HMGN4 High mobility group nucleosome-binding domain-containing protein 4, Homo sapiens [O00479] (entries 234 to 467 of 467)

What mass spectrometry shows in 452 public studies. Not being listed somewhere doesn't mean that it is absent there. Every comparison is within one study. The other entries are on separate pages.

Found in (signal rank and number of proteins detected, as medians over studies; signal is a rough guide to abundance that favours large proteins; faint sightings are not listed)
- Kasumi-1 cells [rank 3100 of 5900 (1 study)]
- A-498 cells [rank 3500 of 7400 (1 study)]
- Calu-3 cells (Homo sapiens with Severe acute respiratory syndrome coronavirus 2) [rank 3500 of 7400 (1 study)]
- KG-1a cells [rank 3200 of 6000 (1 study)]
- bronchial epithelial cells (Homo sapiens with Severe acute respiratory syndrome-related coronavirus) [rank 3000 of 5400 (1 study)]
- low-grade serous ovarian carcinoma cell lines [rank 3000 of 5500 (1 study)]
- OCI-AML3 cells [rank 3200 of 6000 (1 study)]
- H460 cells [rank 3400 of 6500 (1 study)]
- prefrontal cortex [rank 3800 of 8500 (1 study)]
- mesenchymal stem cells [rank 3500 of 6900 (2 studies, 2500 to 4500)]
- HT-29 cells [rank 3700 of 8000 (2 studies, 2200 to 5300)]
- left ventricle [rank 3000 of 5000 (3 studies, 2700 to 3400)]
- A431 cells [rank 3700 of 8000 (2 studies, 2100 to 5400)]
- mammary epithelial and breast cancer cell lines [rank 2700 of 4300 (1 study)]
- HEL cells [rank 3100 of 5500 (1 study)]
- A549 cells [rank 3400 of 6400 (13 studies, middle half 1900 to 3900)]
- stem cell-derived cerebral organoids [rank 3100 of 5600 (1 study)]
- C-28/I2 cells [rank 2600 of 3800 (1 study)]
- glioblastoma cells [rank 3400 of 6400 (3 studies, 470 to 4400)]
- OVCAR-8 cells [rank 3400 of 6300 (2 studies, 3100 to 3700)]
- SW1990 cells [rank 3600 of 7000 (1 study)]
- SET-2 cells [rank 3300 of 5900 (1 study)]
- PL-21 cells [rank 3200 of 5700 (1 study)]
- skin fibroblasts [rank 3700 of 7300 (2 studies, 2200 to 5200)]
- cultured cancer cells [rank 4000 of 8300 (1 study)]
- GAMG cells [rank 3700 of 7400 (1 study)]
- U2OS cells [rank 2900 of 4500 (5 studies, 1300 to 6000)]
- cholangiocytes [rank 3800 of 7500 (1 study)]
- HL-60 cells [rank 3300 of 5500 (2 studies, 3000 to 3500)]
- AsPC-1 cells [rank 3600 of 6700 (1 study)]
- Huh7 cells [rank 4000 of 8200 (3 studies, 2000 to 5700)]
- MIA PaCa-2 cells [rank 3500 of 6100 (3 studies, 1900 to 3800)]
- carotid atherosclerotic plaque [rank 3000 of 4400 (1 study)]
- AML cells [rank 3400 of 5700 (1 study)]
- cortical organoids [rank 3200 of 4900 (2 studies)]
- colorectal tumor [rank 3700 of 6300 (2 studies, 780 to 6500)]
- LGG275 astrocytoma cells [rank 3400 of 5300 (1 study)]
- Caco-2 cells (Homo sapiens with Severe acute respiratory syndrome coronavirus 2) [rank 3400 of 5200 (3 studies, 2900 to 4400)]
- HFFF2 cells [rank 3900 of 6700 (1 study)]
- ML-2 cells [rank 3600 of 5800 (1 study)]
- DLD-1 cells [rank 3300 of 5000 (2 studies, 2300 to 4400)]
- U-87 MG cells [rank 4100 of 7400 (1 study)]
- HMy2.C1R cells [rank 4200 of 7700 (1 study)]
- WM239A cells [rank 4000 of 7200 (1 study)]
- microglia [rank 4100 of 7200 (1 study)]
- THP-1 cells (Homo sapiens with Semliki Forest virus) [rank 3400 of 4900 (1 study)]
- 1BR3-hTERT cells [rank 4100 of 7400 (1 study)]
- colon organoids [rank 4000 of 6800 (1 study)]
- thoracic aorta [rank 4000 of 6800 (1 study)]
- RC-K8 cells [rank 4300 of 7800 (1 study)]
- Huh7 cells (Homo sapiens with Severe acute respiratory syndrome coronavirus 2) [rank 4300 of 7600 (1 study)]
- MOLT-4 cells [rank 3500 of 5000 (1 study)]
- RD cells [rank 3500 of 5100 (1 study)]
- A549 cells (Homo sapiens with Simian adenovirus Y25 with Severe acute respiratory syndrome coronavirus 2) [rank 3900 of 6400 (1 study)]
- iPSC-derived dopaminergic neurons [rank 4600 of 8800 (1 study)]
- NB1 cells [rank 4100 of 6700 (1 study)]
- 293T cells (Homo sapiens with Severe acute respiratory syndrome coronavirus 2) [rank 4300 of 7600 (1 study)]
- pancreas [rank 3900 of 6200 (1 study)]
- aortic smooth muscle cells [rank 3600 of 5300 (1 study)]
- kidney tubulointerstitium [rank 4100 of 6800 (1 study)]
- iPSC-derived myoblasts [rank 3800 of 5700 (1 study)]
- SKOV3-IP1 cells [rank 4000 of 6300 (1 study)]
- dermal fibroblasts [rank 3800 of 5700 (3 studies, 2400 to 5500)]
- 293T cells [rank 4400 of 7600 (1 study)]
- HaCaT cells (Homo sapiens with Human alphaherpesvirus 1) [rank 3900 of 5800 (1 study)]
- vertebra [rank 3900 of 5700 (1 study)]
- PSN1 cells [rank 4800 of 8900 (1 study)]
- BJ-5ta cells [rank 4100 of 6400 (1 study)]
- fibroblasts (Homo sapiens with human cytomegalovirus) [rank 4200 of 6600 (1 study)]
- HFFF-TERT fibroblasts (Homo sapiens with Vaccinia virus) [rank 4300 of 6900 (2 studies, 3000 to 5600)]
- A549-hACE2 cells (Homo sapiens with Severe acute respiratory syndrome coronavirus 2) [rank 4300 of 6700 (1 study)]
- Caco-2 cells [rank 4500 of 7400 (1 study)]
- Mono-Mac-6 cells [rank 4100 of 6000 (1 study)]
- colon goblet cells [rank 4300 of 6800 (1 study)]
- A549-hACE2 cells [rank 4300 of 6700 (1 study)]
- HaCaT cells [rank 4500 of 7100 (2 studies, 3900 to 5000)]
- PC-3 cells [rank 5100 of 9000 (1 study)]
- retinal pigment epithelium [rank 4600 of 7100 (1 study)]
- Merkel cell carcinoma xenograft tumor (Homo sapiens with Mus musculus) [rank 5600 of 11000 (1 study)]
- colorectal cancer organoids [rank 4300 of 6200 (1 study)]
- medulloblastoma [rank 5000 of 8200 (1 study)]
- fibroblasts (Homo sapiens with Murine respirovirus) [rank 4700 of 7300 (1 study)]
- medulloblastoma tumor [rank 5100 of 8300 (1 study)]
- fibroblasts [rank 4800 of 7300 (1 study)]
- Ewing sarcoma cells [rank 4800 of 7300 (1 study)]
- lymphoma cell lines [rank 5400 of 9100 (1 study)]
- Ramos cells [rank 4800 of 6800 (1 study)]
- NCI-H660 cells [rank 5600 of 9500 (1 study)]
- NCI-H1568 cells [rank 5000 of 7200 (1 study)]
- HEK293 Flp-In cells [rank 5500 of 8400 (1 study)]
- OCI-Ly1 cells [rank 5300 of 7900 (1 study)]

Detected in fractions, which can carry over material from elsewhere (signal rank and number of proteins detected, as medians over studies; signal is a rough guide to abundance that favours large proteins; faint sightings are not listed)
- MDA-MB-231 cells, nucleus [rank 81 of 4600 (1 study)]
- HL-60 cells, nucleus [rank 54 of 1900 (1 study)]
- UL3 cells, acid-soluble proteins [rank 50 of 340 (1 study)]
- KM12L4a cells, culture medium [rank 400 of 2700 (1 study)]
- circulating angiogenic cells, culture medium [rank 260 of 1100 (1 study)]
- colorectal cancer cell lines, culture medium [rank 540 of 4100 (1 study)]
- U2OS cells, chromatin [rank 620 of 4400 (2 studies, 350 to 900)]
- MDA-MB-231 cells, membranes [rank 800 of 4300 (1 study)]
- lung cancer cell lines, culture medium [rank 790 of 4100 (1 study)]
- cancer-associated fibroblasts, culture medium [rank 900 of 4100 (1 study)]

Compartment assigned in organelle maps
- nucleus [NCI-H1975 cells, U2OS cells, HEK293 cells, iNeurons]
- nucleus, including nucleolus [HCC827 cells, MCF7 cells, NCI-H322 cells, U251 cells]

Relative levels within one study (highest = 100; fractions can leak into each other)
- HCC1187 cells 100, BT-549 cells 85, LCC2 cells 77, HCC70 cells 63, down to SK-BR-3 cells 35
- Kupffer cells 100, liver sinusoidal endothelial cells 1
- foreskin fibroblasts 100, embryoid bodies 68, induced pluripotent stem cells 47
- RKO cells 100, HT-29 cells 57, induced pluripotent stem cells 41
- OCI-AML2 cells 100, KG-1 cells 99, PLB-985 cells 77, NB4 cells 76, down to THP-1 cells 29
- TALL-104 cells 100, COG-LL-355h cells 86, TMD5 cells 84, CCRF-HSB-2 cells 80, down to P30-OHKUBO cells 32
- Jurkat cells 100, SK-N-AS cells 38, HEK293T cells 30, CAL-33 cells 30
- stromal vascular fraction 100, white adipose tissue 49, adipocytes 24
- PLC/PRF/5 cells 100, HepG2 cells 75, Hep3B cells 68, HLF cells 56, down to HuH-6 cells 25
- NCI-H2030 cells 100, K562 cells 63, NCI-H1975 cells 56, Jurkat cells 48, down to A431 cells 23
- colorectal cancer cell lines culture medium 100, lung cancer cell lines culture medium 74, cancer-associated fibroblasts culture medium 52, pancreatic cancer cell lines culture medium 32
- MIA PaCa-2 cells 100, PANC-1 cells 88, Panc 10.05 cells 77, AsPC-1 cells 37, down to HPAC cells 18
- PLC/PRF/5 cells 100, HepG2 cells 75, Hep3B cells 68, HLF cells 56, down to PH5CM-LTb1 cells 17
- NCI-H23 cells culture medium 100, NCI-H1975 cells culture medium 19, NCI-H1437 cells culture medium 8
- pancreatic stellate cells 100, PANC-1 and stellate cell co-culture 76, PANC-1 cells 42
- pancreatic stellate cells 100, PANC-1 cells 46, PANC-1 and stellate cell co-culture 44
- fractions of neural stem cells: nucleus 100, whole 10, cytosol 7

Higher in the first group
- ITM2B knockdown vs control [migrasomes purified from human 786-O renal carcinoma cells]: 1.5x (n=3)
- RTCB knockout vs non-targeting control, both pre-treated with interferon alpha [human A549 lung adenocarcinoma cells pre-treated with interferon alpha]: quantified only in RTCB KO (n=4)
- osteogenic induction for 14 days vs growth medium (day 0), mock control cells [human ASC/TERT1 adipose-derived mesenchymal stem cells carrying an empty vector]: 2.5x (n=3)
- osteogenic induction for 14 days vs growth medium (day 0), control shRNA cells [human ASC/TERT1 adipose-derived mesenchymal stem cells carrying a control shRNA vector]: 3.1x (n=3)
- embryoid bodies vs iPSCs [embryoid bodies differentiated from human hi12 iPSCs vs human hi12 induced pluripotent stem cells]: 1.4x (n=3)
- embryoid body differentiation vs undifferentiated stem cells [embryoid bodies differentiated from human H9 embryonic stem cells vs human H9 embryonic stem cells]: 1.5x (n=3)
- embryoid body differentiation vs undifferentiated stem cells [embryoid bodies differentiated from human HS980 embryonic stem cells vs human HS980 embryonic stem cells]: 1.5x (n=3)
- active eosinophilic esophagitis vs controls without active disease [esophageal biopsies from people]: 1.6x (n=15)
- YRDC knockdown vs control knockdown, both in high threonine medium [human GSC456 glioblastoma stem cells]: 1.6x (n=4)
- auxin-induced UPF1 depletion (24 h) vs DMSO [human HCT116 cells with auxin-inducible degron-tagged UPF1]: 1.7x (n=4)
- MRPS27 knockout vs wild type [human HEK293 cells]: 3.1x (n=4)
- MRPS31 knockout vs wild type [human HEK293 cells]: 3.4x (n=4)
- PNPLA3-I148M vs wild-type PNPLA3 [human Hep3B hepatoma cells with endogenous PNPLA3 (HiBiT-tagged)]: 1.4x (n=8)
- day 7 vs day 0 of differentiation [human imBMEP-A immortalized bone marrow erythroid progenitor cells]: 2.3x (n=8)
- replicative senescent vs proliferative [NP-40-soluble fraction of human IMR90 lung fibroblasts]: 1.8x (n=4)
- Inflachromene (5 days) vs untreated [proliferative early-passage human IMR90 lung fibroblasts]: 1.6x (n=3)
- induced hepatocytes vs iPSCs, both control [induced hepatocytes differentiated from human iPSCs in culture vs human induced pluripotent stem cells]: 2.1x (n=5)
- day 8 vs day 0 of neuronal differentiation [H9 human embryonic stem cells differentiating into induced neurons by NGN2 induction]: 1.4x (n=2)
- day 10 vs day 0 of neuronal differentiation [H9 human embryonic stem cells differentiating into induced neurons by NGN2 induction]: 1.4x (n=2)
- iPSC 201B7 vs parental dermal fibroblasts [human induced pluripotent stem cells 201B7 vs human dermal fibroblasts HDF1388 in culture]: 4.4x (n=3)
- day 17 of differentiation vs day 0 [human induced pluripotent stem cells differentiated into keratinocytes in culture]: 1.7x (n=5)
- passage 0 vs day 17 of differentiation [human induced pluripotent stem cells differentiated into keratinocytes in culture]: 1.7x (n=5)
- day 4 of differentiation vs day 0 iPSCs [human Ff-I01 iPSCs differentiated into hepatocyte-like cells in 2D culture]: 2.1x (n=2)
- day 7 of differentiation vs day 0 iPSCs [human Ff-I01 iPSCs differentiated into hepatocyte-like cells in 2D culture]: 5.1x (n=3)
- day 9 of differentiation vs day 0 iPSCs [human Ff-I01 iPSCs differentiated into hepatocyte-like cells in 2D culture]: 3.3x (n=3)
- day 11 of differentiation vs day 0 iPSCs [human Ff-I01 iPSCs differentiated into hepatocyte-like cells in 2D culture]: 4.4x (n=3); this study has 3 more such comparisons
- PMA vs untreated, in SNORD98-inactivated cells [human K562 cells with SNORD98 gene inactivated]: 3.8x (n=4)
- PMA vs untreated, in SNORD91A-inactivated cells [human K562 cells with SNORD91A gene inactivated]: 2.1x (n=4)
- 10-fold excess cysteine vs complete medium (24 h) [human K562 cells]: 3.5x (n=4)
- day 15 of differentiation vs day 0, wild type [human LUHMES cells differentiated towards neurons in culture]: 2.6x (n=3)
- STARD7 shRNA knockdown vs control shRNA [human MCF7 breast cancer cells]: 1.5x (n=3)
- long-term estrogen-deprived (LTED) vs parental, both serum-starved and unstimulated [human MCF7 breast cancer cells]: 1.8x (n=3)
- tamoxifen-resistant (TAMR) vs parental, both serum-starved and unstimulated [human MCF7 breast cancer cells]: 1.8x (n=3)
- long-term estrogen-deprived (LTED) cells in their own estrogen-free medium vs parental cells in normal medium [human MCF7 breast cancer cells]: 1.7x (n=3)
- wild-type FLI1 overexpression vs empty vector [human MEG-01 megakaryoblastic cells]: 2.1x (n=4)
- formalin-fixed paraffin-embedded vs fresh frozen preservation [WHO grade I meningioma tumour tissue from patients]: 1.8x (n=8)
- JPH203 plus MK-2206 vs JPH203 alone [human MIA PaCa-2 pancreatic cancer cells]: 1.4x (n=3)
- crenolanib plus HPI-1 combination vs DMSO control [human MOLM-14 acute myeloid leukemia cells]: 1.3x (n=3)
- ALKAL2 with lorlatinib vs ALKAL2 alone, 24 h [human NB1 neuroblastoma cells]: 1.3x (n=2)
- 500 nM brequinar (7 days) vs DMSO [human PaTu-8902 pancreatic cancer cells]: 2.4x (n=3)
- 5 uM brequinar (7 days) vs DMSO [human PaTu-8902 pancreatic cancer cells]: 2.2x (n=3)
- 5 uM brequinar (24 h) vs DMSO [human PaTu-8988T pancreatic cancer cells]: 1.6x (n=3)
- doxycycline-induced EWSR1-FLI1 knockdown vs untreated [human RD-ES Ewing sarcoma cells with doxycycline-inducible EWSR1-FLI1 shRNA]: 1.8x (n=3)
- 10 µM TBBPA vs DMSO (8 days) [in vitro differentiated human SGBS adipocytes]: 1.8x (n=4)
- differentiation for 10 days vs undifferentiated, wild type [human SH-SY5Y neuroblastoma cells]: 3.1x (n=3)
- 500 nM decitabine vs untreated [human SKOV3-IP1 ovarian cancer cells]: 1.8x (n=3)
- SW620 vs SW480 cells [human SW620 colorectal adenocarcinoma cells vs human SW480 colorectal adenocarcinoma cells]: 1.5x (n=3)
- Semliki Forest virus infection vs mock [human THP-1 cells]: 6x (n=4)
- DON plus prostratin vs untreated [human U1 promonocytic cells latently infected with HIV-1]: 1.5x (n=3)
- temozolomide for 10 days vs untreated [human U251 glioblastoma cells under continuous temozolomide treatment]: 1.7x (n=5)

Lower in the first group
- CR-1-31-B (10 nM, 36 h) vs DMSO [BRAF-inhibitor-resistant human A375R melanoma cells selected with PLX4032]: 2.1x (n=4)
- SARS-CoV-2 infection (24 h) vs mock [human A549-ACE2 cells]: 1.6x (n=4)
- EBV infection (2 days) vs uninfected [primary B cells isolated from human peripheral blood and cultured]: 1.7x (n=3)
- EBV infection (4 days) vs uninfected [primary B cells isolated from human peripheral blood and cultured]: 8.4x (n=3)
- EBV infection (7 days) vs uninfected [primary B cells isolated from human peripheral blood and cultured]: 15x (n=3)
- EBV infection (14 days) vs uninfected [primary B cells isolated from human peripheral blood and cultured]: 16x (n=3)
- EBV infection (28 days) vs uninfected [primary B cells isolated from human peripheral blood and cultured]: 15x (n=3)
- SARS-CoV-2 infection (24 h) vs mock [human Calu-3 cells]: 1.5x (n=3)
- USP18 knockout vs wild type, both treated with IFN [human HAP1 cells]: 3x (n=3)
- IFNα2a vs untreated, in USP18 knockout [human HAP1 cells]: 2.9x (n=3)
- miR-34a vs negative control siRNA [human HEK293T cells]: 1.5x (n=5)
- abasic-modified miR-34a vs negative control siRNA [human HEK293T cells]: 1.6x (n=5)
- MG132 vs DMSO in complete medium [human HEK293T cells]: 3.7x (n=4)
- MG132 vs DMSO in cysteine-free medium [human HEK293T cells]: 1.6x (n=4)
- narciclasine (24 h) vs DMSO [human HMC3 microglial cells]: 1.6x (n=3)
- HSV-1 (MOI 1, 5 days) vs mock infection [human iPSC-derived (KOLF2.1J) neurons differentiated for 21 days]: 1.8x (n=3)
- chronic BRAF-inhibitor resistant vs parental, both DMSO-treated [human K029A melanoma cells]: 1.5x (n=3)
- ATP6V1E1 knockdown vs non-targeting control [lysosomes isolated by Lyso-IP from human K562 CRISPRi cells (total lysosomal extract)]: 1.6x (n=3)
- large cell carcinoma vs adenocarcinoma [early-stage non-small cell lung cancer tumours]: 1.3x (n=22)
- large cell neuroendocrine carcinoma vs adenocarcinoma [early-stage non-small cell lung cancer tumours]: 1.6x (n=10)
- classical Hodgkin lymphoma cells vs germinal centre B cells [laser-microdissected cells from FFPE lymph node tissue of a patient with composite lymphoma]: 3x (n=4, technical repeats)
- ONECUT2 induction with doxycycline vs uninduced [human NCI-H510 small cell lung cancer cells with doxycycline-inducible ONECUT2]: 1.5x (n=4)
- KANSL2 overexpression vs empty-vector control [human NCI-H929 multiple myeloma cells]: 1.7x (n=4)
- PAR2 agonist AC 264613 (100 µM, 3 h) vs untreated [neutrophil extracellular traps released by human blood neutrophils]: 8.3x (n=3)
- hypoxia (1% O2, 24 h) vs normoxia (20% O2, 24 h) [primary proximal tubular epithelial cells cultured from human kidney]: 1.4x (n=3)
- STAU1 knockdown vs control [human RD embryonal rhabdomyosarcoma cells]: 1.6x (n=3)
- day 18 vs day 0 of neuronal induction, 3D culture [human ReNcell neural stem cells differentiated into neurons]: 1.6x (n=2)
- 48 h after enzymatic dissociation vs undissociated monolayer [human induced pluripotent stem cell-derived retinal pigment epithelium monolayers]: 1.6x (n=3)
- palbociclib alone (enlarged) vs palbociclib plus Torin1 for 6 days [human RPE1 cells arrested in G1 with palbociclib]: 2x (n=3)
- enlarged cells vs contact-inhibited cells, both in palbociclib for 6 days [human RPE1 cells arrested in G1 with palbociclib]: 1.7x (n=3)
- lesional vs normally looking skin of psoriasis patients [skin biopsies of human volunteers and psoriasis patients]: 2.1x (n=5)
- 2 days after wounding vs 1 day after wounding [full-thickness skin biopsies from leg wounds of healthy older adults]: 1.8x (n=14)
- 7 days after wounding vs 1 day after wounding [full-thickness skin biopsies from leg wounds of healthy older adults]: 2.3x (n=14)

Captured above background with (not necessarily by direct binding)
- 1 µM EdU vs no EdU [EdU-labelled chromatin pull-downs from human cultured cells]: quantified only in 1 µM EdU (n=3)
- 50 µM EdU vs no EdU [EdU-labelled chromatin pull-downs from human cultured cells]: quantified only in 50 µM EdU (n=3)
- PHB2-BirA*-Flag pull-down vs BirA*-Flag alone [streptavidin pull-downs from human cultured cells expressing BirA*-Flag fusions]: 43x (n=3)
- nucleosome pull-down vs empty beads [streptavidin-bead pull-downs from human HEK293T cell lysate]: quantified only in nucleosome (n=3)
- chromatosome (unmodified H1.2) pull-down vs empty beads [streptavidin-bead pull-downs from human HEK293T cell lysate]: quantified only in chromatosome unmodified (n=3)
- VPS72 antibody IP vs GFP antibody IP [native mononucleosome chromatin immunoprecipitates from human HEK293T cells]: quantified only in VPS72 IP (n=2)
- FLAG-Tau V337M pull-down vs no-tag control [anti-FLAG pull-downs from human iPSC-derived neurons]: 2.2x (n=8)

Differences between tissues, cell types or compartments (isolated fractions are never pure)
- primary adipocytes vs stromal vascular fraction [Homo sapiens]: 4.2x lower (n=7)
- nucleus vs cytosol, resting cells [Homo sapiens CD4+ T cells]: 20x higher (n=3)
- fibroblasts vs iPSCs [Homo sapiens]: 2.1x higher (n=3)
- nuclear vs cytoplasmic fraction, mock-infected [Homo sapiens foreskin fibroblasts]: 5.8x higher (n=3)
- nuclear fraction vs cytoplasmic fraction [Homo sapiens HEK293F cells]: quantified only in nucleus input (n=4)
- HT-29 cells vs iPSCs [Homo sapiens]: 1.4x higher (n=3)
- monocytes vs CD8+ T cells [Homo sapiens]: quantified only in CD8 T cells (n=4)
- nucleus vs whole cell input [human neural stem cells]: 8.9x higher (n=4)
- nucleus vs cytosol [human neural stem cells]: 14x higher (n=4)
- hSYN1::dTomato+ neurons vs SOX2::EGFP+ progenitors at day 40 [Homo sapiens]: 3.3x higher (n=3)
- hSYN1::dTomato+ neurons vs SOX2::EGFP+ progenitors at day 60 [Homo sapiens]: 1.4x higher (n=3)
- ductal organoids vs exocrine tissue [Homo sapiens]: 5.3x lower (n=2)
- RKO cells vs iPSCs [Homo sapiens]: 2.4x higher (n=3)
- whole adipose tissue vs stromal vascular fraction [Homo sapiens]: 2x lower (n=7)

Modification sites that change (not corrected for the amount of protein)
- K11 acetylation (O00479): MS-275 (3 µM, 24 h) vs untreated [human HAP1 cells]: 1.4x higher (n=3)
- S80 phosphorylation (O00479): overnight delay vs direct processing, both snap-frozen [mononuclear cells from acute myeloid leukemia patient blood, snap-frozen]: quantified only in overnight, snap-frozen (n=2)
- S80 phosphorylation (O00479): ARS-1620 (24 h) vs DMSO [human MIA PaCa-2 pancreatic cancer cells grown in 3D ultra-low adherence culture]: 2.9x higher (n=3)
- S80 phosphorylation (O00479): MRTX1257 (24 h) vs DMSO [human MIA PaCa-2 pancreatic cancer cells]: 2.4x higher (n=4)
- S80 phosphorylation (O00479): 18 nM carfilzomib (24 h) vs DMSO [human MM.1S multiple myeloma cells]: 6.9x higher (n=3)
- S80 phosphorylation (O00479): vvDD-IL2 vaccinia virus infection vs mock [human PANC-1 pancreatic carcinoma cells]: 1.6x higher (n=4)
- S80 phosphorylation (O00479): copanlisib (24 h) vs vehicle control (24 h) [human pancreatic ductal adenocarcinoma cells]: 2.2x lower (n=3)
- S80 phosphorylation (O00479): copanlisib plus subasumstat (24 h) vs vehicle control (24 h) [human pancreatic ductal adenocarcinoma cells]: 2.1x lower (n=3)
- S80 phosphorylation (O00479): TNF plus Smac mimetic plus IDN-6556 vs TNF plus Smac mimetic (3 h) [human U937 cells (control clones)]: quantified only in TNF+Smac 3 h (n=7)
- T86 phosphorylation (O00479): vvDD-IL2 vaccinia virus infection vs mock [human PANC-1 pancreatic carcinoma cells]: 2.3x higher (n=4)